# Apolipoprotein C-III (APOC3), Sus scrofa

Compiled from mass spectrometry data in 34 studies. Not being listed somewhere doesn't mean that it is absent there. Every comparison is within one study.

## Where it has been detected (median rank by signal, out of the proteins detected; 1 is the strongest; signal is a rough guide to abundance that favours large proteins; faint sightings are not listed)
blood plasma; rank 11 of 1000 (1 study)
blood serum; rank 33 of 320 (1 study)
cerebrospinal fluid; rank 97 of 740 (1 study)
lung; rank 220 of 2800 (2 studies, 140 to 300)
mandibular alveolar bone; rank 110 of 400 (1 study)
granulosa cells; rank 360 of 4300 (1 study)
maxillary alveolar bone; rank 140 of 430 (1 study)
right atrium; rank 630 of 5200 (1 study)
heart; rank 440 of 2000 (2 studies, 430 to 450)
jejunum; rank 610 of 3500 (1 study)
heart left ventricle; rank 550 of 2400 (2 studies, 380 to 720)
liver; rank 700 of 3700 (2 studies, 150 to 1300)
left ventricle; rank 840 of 5000 (1 study)
longissimus dorsi muscle; rank 960 of 5100 (1 study)
lung upper lobe; rank 730 of 2900 (1 study)
liver; rank 530 of 1500 (1 study)
right ventricle; rank 1000 of 5000 (1 study)
left atrium; rank 1200 of 5200 (1 study)
vocal fold; rank 740 of 1600 (1 study)
lung lower lobe; rank 1100 of 3200 (1 study)
jejunum; rank 740 of 1300 (1 study)
pancreas; rank 1700 of 6500 (2 studies, 780 to 2700)
heart; rank 880 of 1400 (1 study)
jejunum (Sus scrofa domesticus with Porcine epidemic diarrhea virus); rank 870 of 1300 (1 study)
small intestine submucosa; rank 890 of 1300 (1 study)
lung; rank 1600 of 4200 (2 studies, 1300 to 2000)
skeletal muscle; rank 1200 of 2100 (3 studies, 590 to 1400)
endometrium; rank 1800 of 5100 (1 study)
adenohypophysis; rank 1600 of 2600 (1 study)
duodenum; rank 1800 of 3500 (1 study)

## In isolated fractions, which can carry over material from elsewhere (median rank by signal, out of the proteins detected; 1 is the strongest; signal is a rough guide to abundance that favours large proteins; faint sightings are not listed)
blood plasma, depleted of abundant proteins; rank 32 of 1100 (1 study)
liver, microsomes; rank 40 of 1000 (2 studies, 16 to 65)
small intestine, extracellular matrix; rank 140 of 700 (1 study)
blood serum, depleted of abundant proteins; rank 110 of 390 (1 study)
liver, cytosol; rank 370 of 1300 (1 study)

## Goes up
240 days vs 60 days of age [backfat of Ningxiang barrow pigs]: 1.4-fold (n=3)
360 days vs 60 days of age [backfat of Ningxiang barrow pigs]: 1.5-fold (n=3)
Duchenne muscular dystrophy model (DMD exon 52 deletion) vs wild type [skeletal muscle (tibialis cranialis) of 3.5-month-old pigs]: 1.9-fold (n=3)

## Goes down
abdominal sepsis with early APRV vs sham laparotomy [blood plasma of female Yorkshire pigs depleted of abundant proteins, 36 h into the experiment]: 4.8-fold (n=4)

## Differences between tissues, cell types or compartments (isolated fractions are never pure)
jejunum vs proximal colon [gastrointestinal mucus of adult pig]: 2.5-fold higher (n=3)